**Gossypium hirsutum Glycine-rich cell wall structural protein 1.8-like (LOC107927684)**

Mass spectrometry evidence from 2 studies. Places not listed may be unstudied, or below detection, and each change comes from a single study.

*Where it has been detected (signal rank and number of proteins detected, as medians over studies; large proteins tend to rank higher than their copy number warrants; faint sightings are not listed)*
mature pollen; rank 510 of 4400 (1 study)
pollen; rank 240 of 810 (1 study)
pollen, binucleate microspore stage; rank 2300 of 4500 (1 study)
pollen, uninucleate microspore stage; rank 3000 of 4400 (1 study)